== Human blood plasma proteins in end-stage heart failure patients after versus before left ventricular assist device implantation ==

Plasma was drawn from patients with end-stage heart failure before and after implantation of a left ventricular assist device, a mechanical pump that takes over much of the failing left ventricle's output. After implantation, patients are routinely kept on anticoagulation, usually with a vitamin K antagonist such as warfarin, to prevent clotting in the pump.

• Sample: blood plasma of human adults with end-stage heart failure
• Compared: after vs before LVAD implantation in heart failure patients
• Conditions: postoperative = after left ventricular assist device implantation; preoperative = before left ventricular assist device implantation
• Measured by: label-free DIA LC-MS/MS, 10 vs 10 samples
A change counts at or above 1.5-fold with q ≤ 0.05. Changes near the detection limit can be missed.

Of 519 proteins tested, 1 was higher and 6 lower in “postoperative” than in “preoperative”.

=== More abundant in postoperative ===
gene name,protein,fold change,same direction in
ORM1,Alpha-1-acid glycoprotein 1,1.7×,10/10

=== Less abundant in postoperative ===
gene,name,fold change,same direction in
PROC,Vitamin K-dependent protein C,6×,10/10
TIMP2,Metalloproteinase inhibitor 2,3.1×,8/8
F10,Coagulation factor X,2.5×,10/10
F2,Prothrombin,2.1×,10/10
C4BPB,C4b-binding protein beta chain,2.1×,10/10
RBP4,Retinol-binding protein 4,1.7×,10/10

Protein C, coagulation factor X and prothrombin are all vitamin K-dependent proteins of the coagulation system, and their fall most likely reflects the vitamin K antagonist given after implantation rather than the device itself. TIMP2, an inhibitor of matrix metalloproteinases that is raised in heart failure, is lower after implantation. The acute-phase protein alpha-1-acid glycoprotein is modestly higher.